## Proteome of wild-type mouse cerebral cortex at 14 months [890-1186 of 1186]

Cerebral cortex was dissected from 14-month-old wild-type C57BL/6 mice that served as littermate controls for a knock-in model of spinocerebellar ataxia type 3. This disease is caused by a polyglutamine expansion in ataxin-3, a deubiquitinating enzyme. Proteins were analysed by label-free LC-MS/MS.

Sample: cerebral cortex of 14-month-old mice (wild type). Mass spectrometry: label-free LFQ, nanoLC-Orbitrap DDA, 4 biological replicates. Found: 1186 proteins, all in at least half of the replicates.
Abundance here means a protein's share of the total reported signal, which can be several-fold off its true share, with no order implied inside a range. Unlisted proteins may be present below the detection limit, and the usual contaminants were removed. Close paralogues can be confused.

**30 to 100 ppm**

| gene name | protein |
| --- | --- |
| Abi2 | Abl interactor 2 |
| Ablim2 | Actin-binding LIM protein 2 |
| Acyp1 | Acylphosphatase-1 |
| Adap1 | ArfGAP with dual PH domains 1 |
| Agap3 | Arf-GAP with GTPase, ANK repeat and PH domain-containing protein 3 |
| Agk | Acylglycerol kinase, mitochondrial |
| Anxa7 | Annexin A7 |
| Ap1g1 | AP-1 complex subunit gamma-1 |
| App | Amyloid-beta precursor protein |
| Appl1 | DCC-interacting protein 13-alpha |
| Arf5 | ADP-ribosylation factor 5 |
| Arhgap32 | Rho GTPase-activating protein 32 |
| Atp6v1g1 | V-type proton ATPase subunit G 1 |
| Bphl | Serine hydrolase BPHL |
| Btf3l4 | Transcription factor BTF3 homolog 4 |
| Cab39 | Calcium-binding protein 39 |
| Cadm4 | Cell adhesion molecule 4 |
| Camk4 | Calcium/calmodulin-dependent protein kinase type IV |
| Capn2 | Calpain-2 catalytic subunit |
| Cd200 | OX-2 membrane glycoprotein |
| Cdc37 | Hsp90 co-chaperone Cdc37 |
| Cds2 | Phosphatidate cytidylyltransferase 2 |
| Cdv3 | Protein CDV3 |
| Celf2 | CUGBP Elav-like family member 2 |
| Chchd6 | MICOS complex subunit Mic25 |
| Chmp4b | Charged multivesicular body protein 4b |
| Clip2 | CAP-Gly domain-containing linker protein 2 |
| Clu | Clusterin |
| Cntn2 | Contactin-2 |
| Coro2b | Coronin-2B |
| Cpe | Carboxypeptidase E |
| Dars1 | Aspartate--tRNA ligase, cytoplasmic |
| Dlg3 | Disks large homolog 3 |
| Dlgap4 | Disks large-associated protein 4 |
| Dnaja2 | DnaJ homolog subfamily A member 2 |
| Dusp3 | Dual specificity protein phosphatase 3 |
| Dync1i1 | Cytoplasmic dynein 1 intermediate chain 1 |
| Eci1 | Enoyl-CoA delta isomerase 1, mitochondrial |
| Eif4a1 | Eukaryotic initiation factor 4A-I |
| Elavl1 | ELAV-like protein 1 |
| Elavl4 | ELAV-like protein 4 |
| Enoph1 | Enolase-phosphatase E1 |
| Eprs1 | Bifunctional glutamate/proline--tRNA ligase |
| Erc2 | ERC protein 2 |
| Farp1 | FERM, ARHGEF and pleckstrin domain-containing protein 1 |
| Fbxl16 | F-box/LRR-repeat protein 16 |
| G3bp2 | Ras GTPase-activating protein-binding protein 2 |
| Gabrb3 | Gamma-aminobutyric acid receptor subunit beta-3 |
| Gars1 | Glycine--tRNA ligase |
| Glrx3 | Glutaredoxin-3 |
| Gna11 | Guanine nucleotide-binding protein subunit alpha-11 |
| Gng4 | Guanine nucleotide-binding protein G(I)/G(S)/G(O) subunit gamma-4 |
| Grin2b | Glutamate receptor ionotropic, NMDA 2B |
| Grn | Progranulin |
| Gspt1/Gspt2 | Eukaryotic peptide chain release factor GTP-binding subunit ERF3A |
| Hacd3 | Very-long-chain (3R)-3-hydroxyacyl-CoA dehydratase 3 |
| Hgs | Hepatocyte growth factor-regulated tyrosine kinase substrate |
| Hibadh | 3-hydroxyisobutyrate dehydrogenase, mitochondrial |
| Hibch | 3-hydroxyisobutyryl-CoA hydrolase, mitochondrial |
| Hnrnph1 | Heterogeneous nuclear ribonucleoprotein H |
| Idh1 | Isocitrate dehydrogenase [NADP] cytoplasmic |
| Inpp4a | Inositol polyphosphate-4-phosphatase type I A |
| Itpa | Inosine triphosphate pyrophosphatase |
| Itpr1 | Inositol 1,4,5-trisphosphate-gated calcium channel ITPR1 |
| Kctd12 | BTB/POZ domain-containing protein KCTD12 |
| Khdrbs1 | KH domain-containing, RNA-binding, signal transduction-associated protein 1 |
| Kif21a | Kinesin-like protein KIF21A |
| Kras | GTPase KRas |
| Lmnb1 | Lamin-B1 |
| Lonp1 | Lon protease homolog, mitochondrial |
| Lta4h | Leukotriene A-4 hydrolase |
| Lypla2 | Acyl-protein thioesterase 2 |
| Mapk10 | Mitogen-activated protein kinase 10 |
| Mapk3 | Mitogen-activated protein kinase 3 |
| Mark2 | Serine/threonine-protein kinase MARK2 |
| Mat2a | S-adenosylmethionine synthase isoform type-2 |
| Me3 | NADP-dependent malic enzyme, mitochondrial |
| Mecp2 | Methyl-CpG-binding protein 2 |
| Mpst | 3-mercaptopyruvate sulfurtransferase |
| Mtarc2 | Mitochondrial amidoxime reducing component 2 |
| Mtx2 | Metaxin-2 |
| Myef2 | Myelin expression factor 2 |
| Myh9 | Myosin-9 |
| Nbea | Neurobeachin |
| Ndrg4 | Protein NDRG4 |
| Ndufb11 | NADH dehydrogenase [ubiquinone] 1 beta subcomplex subunit 11, mitochondrial |
| Nfu1 | NFU1 iron-sulfur cluster scaffold homolog, mitochondrial |
| Nrn1 | Neuritin |
| Nrxn1 | Neurexin-1 |
| Nrxn3 | Neurexin-3 |
| Nudc | Nuclear migration protein nudC |
| Numbl | Numb-like protein |
| Oat | Ornithine aminotransferase, mitochondrial |
| Osbpl1a | Oxysterol-binding protein-related protein 1 |
| Pacs1 | Phosphofurin acidic cluster sorting protein 1 |
| Pcdh1 | Protocadherin 1 |
| Pdcd6 | Programmed cell death protein 6 |
| Pde2a | cGMP-dependent 3',5'-cyclic phosphodiesterase |
| Pdia6 | Protein disulfide-isomerase A6 |
| Phactr1 | Phosphatase and actin regulator 1 |
| Picalm | Phosphatidylinositol-binding clathrin assembly protein |
| Pip4k2c | Phosphatidylinositol 5-phosphate 4-kinase type-2 gamma |
| Plpbp | Pyridoxal phosphate homeostasis protein |
| Ppm1e | Protein phosphatase 1E |
| Ppp1r1b | Protein phosphatase 1 regulatory subunit 1B |
| Ppp1r9a | Protein phosphatase 1, regulatory subunit 9A |
| Ppt1 | Palmitoyl-protein thioesterase 1 |
| Prkar1a | cAMP-dependent protein kinase type I-alpha regulatory subunit |
| Prkca | Protein kinase C alpha type |
| Psma2 | Proteasome subunit alpha type-2 |
| Psmb1 | Proteasome subunit beta type-1 |
| Psmb2 | Proteasome subunit beta type-2 |
| Psmb4 | Proteasome subunit beta type-4 |
| Psmc1 | 26S proteasome regulatory subunit 4 |
| Psmc3 | 26S proteasome regulatory subunit 6A |
| Psmc4 | 26S proteasome regulatory subunit 6B |
| Psmc5 | 26S proteasome regulatory subunit 8 |
| Psmd1 | 26S proteasome non-ATPase regulatory subunit 1 |
| Psmd3 | 26S proteasome non-ATPase regulatory subunit 3 |
| Ptgds | Prostaglandin-H2 D-isomerase |
| Rab18 | Ras-related protein Rab-18 |
| Rab3b | Ras-related protein Rab-3B |
| Rbbp4 | Histone-binding protein RBBP4 |
| Rbm3 | RNA-binding protein 3 |
| Reep5 | Receptor expression-enhancing protein 5 |
| Rims1 | Regulating synaptic membrane exocytosis protein 1 |
| Rnpep | Aminopeptidase B |
| Rpl10/Rpl10l | Large ribosomal subunit protein uL16 |
| Rpl15 | Large ribosomal subunit protein eL15 |
| Rpl18a | Large ribosomal subunit protein eL20 |
| Rpl30 | Large ribosomal subunit protein eL30 |
| Rpl5 | Large ribosomal subunit protein uL18 |
| Rpl8 | Large ribosomal subunit protein uL2 |
| Rps17 | Small ribosomal subunit protein eS17 |
| Rps18 | Small ribosomal subunit protein uS13 |
| Rps5 | Small ribosomal subunit protein uS7 |
| Serpina1c/Serpina1a | Alpha-1-antitrypsin 1-3 |
| Serpinb6 | Serpin B6 |
| Sfxn5 | Sideroflexin-5 |
| Sgta | Small glutamine-rich tetratricopeptide repeat-containing protein alpha |
| Shank1 | SH3 and multiple ankyrin repeat domains protein 1 |
| Shank2 | SH3 and multiple ankyrin repeat domains protein 2 |
| Shank3 | SH3 and multiple ankyrin repeat domains protein 3 |
| Slc25a18 | Mitochondrial glutamate carrier 2 |
| Slc30a3 | Probable proton-coupled zinc antiporter SLC30A3 |
| Snrpd3 | Small nuclear ribonucleoprotein Sm D3 |
| Sorbs2 | Sorbin and SH3 domain-containing protein 2 |
| Strap | Serine-threonine kinase receptor-associated protein |
| Sugt1 | Protein SGT1 homolog |
| Syn3 | Synapsin-3 |
| Synpr | Synaptoporin |
| Syt2 | Synaptotagmin-2 |
| Syt7 | Synaptotagmin-7 |
| Timm8a1 | Mitochondrial import inner membrane translocase subunit Tim8 A |
| Tln2 | Talin-2 |
| Tollip | Toll-interacting protein |
| Tpm3-rs7 | Tropomyosin 3, related sequence 7 |
| Tpp2 | Tripeptidyl-peptidase 2 |
| Tsr2 | Pre-rRNA-processing protein TSR2 homolog |
| Txndc17 | Thioredoxin domain-containing protein 17 |
| Ube2m | NEDD8-conjugating enzyme Ubc12 |
| Uso1 | General vesicular transport factor p115 |
| Vapb | Vesicle-associated membrane protein-associated protein B |
| Vat1 | Synaptic vesicle membrane protein VAT-1 homolog |
| Vgf | Neurosecretory protein VGF |
| Vps29 | Vacuolar protein sorting-associated protein 29 |
| Wars1 | Tryptophan--tRNA ligase, cytoplasmic |
| Wasf3 | Actin-binding protein WASF3 |
| Wdr37 | WD repeat-containing protein 37 |
| Ykt6 | Synaptobrevin homolog YKT6 |

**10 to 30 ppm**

| gene | name |
| --- | --- |
| Acad9 | Complex I assembly factor ACAD9, mitochondrial |
| Acan | Aggrecan core protein |
| Actr3b | Actin-related protein 3B |
| Agap2 | Arf-GAP with GTPase, ANK repeat and PH domain-containing protein 2 |
| Ahsa1 | Activator of 90 kDa heat shock protein ATPase homolog 1 |
| Ak4 | Adenylate kinase 4, mitochondrial |
| Akr1b8 | Aldose reductase-related protein 2 |
| Alg2 | Alpha-1,3/1,6-mannosyltransferase ALG2 |
| Apoo | MICOS complex subunit Mic26 |
| Arf4 | ADP-ribosylation factor 4 |
| Arrb1 | Beta-arrestin-1 |
| Atp8a1 | Phospholipid-transporting ATPase IA |
| Bola1 | BolA-like protein 1 |
| Btbd17 | BTB/POZ domain-containing protein 17 |
| Btbd8 | BTB/POZ domain-containing protein 8 |
| C2cd2l | Phospholipid transfer protein C2CD2L |
| Calb2 | Calretinin |
| Cdh2 | Cadherin-2 |
| Cntnap2 | Contactin-associated protein-like 2 |
| Col4a1 | Collagen alpha-1(IV) chain |
| Cops4 | COP9 signalosome complex subunit 4 |
| Cops5 | COP9 signalosome complex subunit 5 |
| Cops8 | COP9 signalosome complex subunit 8 |
| Coq9 | Ubiquinone biosynthesis protein COQ9, mitochondrial |
| Csde1 | Cold shock domain-containing protein E1 |
| Csnk2a2 | Casein kinase II subunit alpha' |
| Cul3 | Cullin-3 |
| Cyb5a | Cytochrome b5 |
| Ddx17 | Probable ATP-dependent RNA helicase DDX17 |
| Decr1 | 2,4-dienoyl-CoA reductase [(3E)-enoyl-CoA-producing], mitochondrial |
| Eif2s1 | Eukaryotic translation initiation factor 2 subunit 1 |
| Eif5 | Eukaryotic translation initiation factor 5 |
| Etfdh | Electron transfer flavoprotein-ubiquinone oxidoreductase, mitochondrial |
| Fam131b | Protein FAM131B |
| Fdps | Farnesyl pyrophosphate synthase |
| Fis1 | Mitochondrial fission 1 protein |
| Fkbp2 | Peptidyl-prolyl cis-trans isomerase FKBP2 |
| Flot2 | Flotillin-2 |
| Gabarapl2 | Gamma-aminobutyric acid receptor-associated protein-like 2 |
| Gad1 | Glutamate decarboxylase 1 |
| Ganab | Neutral alpha-glucosidase AB |
| Glrx | Glutaredoxin-1 |
| Gna13 | Guanine nucleotide-binding protein subunit alpha-13 |
| Gnl1 | Guanine nucleotide-binding protein-like 1 |
| H1-5 | Histone H1.5 |
| Hspa2 | Heat shock-related 70 kDa protein 2 |
| Htt | Huntingtin |
| Hyou1 | Hypoxia up-regulated protein 1 |
| Ighm | Immunoglobulin heavy constant mu |
| Impact | Protein IMPACT |
| Inpp1 | Inositol polyphosphate 1-phosphatase |
| Ivd | Isovaleryl-CoA dehydrogenase, mitochondrial |
| Jpt1 | Jupiter microtubule associated homolog 1 |
| Lmnb2 | Lamin-B2 |
| Map7d2 | MAP7 domain-containing protein 2 |
| Mat2b | Methionine adenosyltransferase 2 subunit beta |
| Mecr | Enoyl-[acyl-carrier-protein] reductase, mitochondrial |
| Mink1 | Misshapen-like kinase 1 |
| Myo18a | Unconventional myosin-XVIIIa |
| Nceh1 | Neutral cholesterol ester hydrolase 1 |
| Nckipsd | NCK-interacting protein with SH3 domain |
| Nlgn3 | Neuroligin-3 |
| Nol3 | Nucleolar protein 3 |
| Ociad2 | OCIA domain-containing protein 2 |
| Pakap | PALM2-AKAP2 fusion protein |
| Plxna4 | Plexin-A4 |
| Ppm1h | Protein phosphatase 1H |
| Ppp1r2 | Protein phosphatase inhibitor 2 |
| Ppp5c | Serine/threonine-protein phosphatase 5 |
| Prkaca | cAMP-dependent protein kinase catalytic subunit alpha |
| Prxl2a | Peroxiredoxin-like 2A |
| Psmd11 | 26S proteasome non-ATPase regulatory subunit 11 |
| Psmd12 | 26S proteasome non-ATPase regulatory subunit 12 |
| Psmd13 | 26S proteasome non-ATPase regulatory subunit 13 |
| Rbm14 | RNA-binding protein 14 |
| Rcn2 | Reticulocalbin-2 |
| Relch | RAB11-binding protein RELCH |
| Rgs6 | Regulator of G-protein signaling 6 |
| Rpl21 | Large ribosomal subunit protein eL21 |
| Rpl32 | Large ribosomal subunit protein eL32 |
| Rps10 | Small ribosomal subunit protein eS10 |
| Rps15 | Small ribosomal subunit protein uS19 |
| Rps23 | Small ribosomal subunit protein uS12 |
| Rps9 | Small ribosomal subunit protein uS4 |
| Scai | Protein SCAI |
| Sec31a | Protein transport protein Sec31A |
| Septin2 | Septin-2 |
| Serpina3k | Serine protease inhibitor A3K |
| Slc2a1 | Solute carrier family 2, facilitated glucose transporter member 1 |
| Snrpd1 | Small nuclear ribonucleoprotein Sm D1 |
| Snx1 | Sorting nexin-1 |
| Sri | Sorcin |
| Strn4 | Striatin-4 |
| Stx12 | Syntaxin-12 |
| Stx7 | Syntaxin-7 |
| Stxbp5l | Syntaxin-binding protein 5-like |
| Tbc1d24 | TBC1 domain family member 24 |
| Tbcb | Tubulin-folding cofactor B |
| Tecr | Very-long-chain enoyl-CoA reductase |
| Tjp1 | Tight junction protein 1 |
| Tpd52l2 | Tumor protein D54 |
| Tpp1 | Tripeptidyl-peptidase 1 |
| Tsn | Translin |
| Ube2o | (E3-independent) E2 ubiquitin-conjugating enzyme UBE2O |
| Ubqln1 | Ubiquilin-1 |
| Ubxn1 | UBX domain-containing protein 1 |
| Vars1 | Valine--tRNA ligase |
| Vcl | Vinculin |
| Vps26b | Vacuolar protein sorting-associated protein 26B |
| Yars1 | Tyrosine--tRNA ligase, cytoplasmic |

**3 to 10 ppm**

| symbol | protein name |
| --- | --- |
| Arfip2 | Arfaptin-2 |
| Atad3a | ATPase family AAA domain-containing protein 3A |
| Camkk2 | Calcium/calmodulin-dependent protein kinase kinase 2 |
| Cops7a | COP9 signalosome complex subunit 7a |
| Epha4/Ephb1/Ephb3/… | Ephrin type-A receptor 4 |
| Farsa | Phenylalanine--tRNA ligase alpha subunit |
| Gas7 | Growth arrest-specific protein 7 |
| Hadh | Hydroxyacyl-coenzyme A dehydrogenase, mitochondrial |
| Hsd17b4 | Peroxisomal multifunctional enzyme type 2 |
| Kcnma1 | Calcium-activated potassium channel subunit alpha-1 |
| Mtnd4 | NADH-ubiquinone oxidoreductase chain 4 |
| Ngef | Ephexin-1 |
| Pfdn2 | Prefoldin subunit 2 |
| Slc24a2 | Sodium/potassium/calcium exchanger 2 |
| Wipf2 | WAS/WASL-interacting protein family member 2 |
| Wnk2 | Serine/threonine-protein kinase WNK2 |

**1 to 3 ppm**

| gene | description |
| --- | --- |
| Ppm1f | Protein phosphatase 1F |